**Protein S100-A6 (S100A6), Equus caballus**

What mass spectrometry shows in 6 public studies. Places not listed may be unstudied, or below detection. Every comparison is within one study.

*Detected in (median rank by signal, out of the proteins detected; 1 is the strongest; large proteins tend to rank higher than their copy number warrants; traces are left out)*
* endometrium [no. 120 of 2000 (1 study)]
* articular cartilage [no. 150 of 3000 (1 study)]
* deep digital flexor tendon [no. 220 of 3900 (1 study)]
* superficial digital flexor tendon [no. 470 of 4600 (1 study)]
* common digital extensor tendon [no. 700 of 3800 (1 study)]
* uterine fluid [no. 220 of 360 (1 study)]
* myofibroblasts [no. 1000 of 3200 (1 study)]

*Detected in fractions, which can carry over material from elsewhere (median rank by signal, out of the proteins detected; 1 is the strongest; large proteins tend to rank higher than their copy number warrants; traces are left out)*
* uterine fluid, extracellular vesicles [no. 120 of 950 (1 study)]

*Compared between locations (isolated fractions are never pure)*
* deep digital flexor tendon vs common digital extensor tendon [Equus caballus]: 3.8x higher (n=19)
* superficial digital flexor tendon vs common digital extensor tendon [Equus caballus]: 1.7x higher (n=19)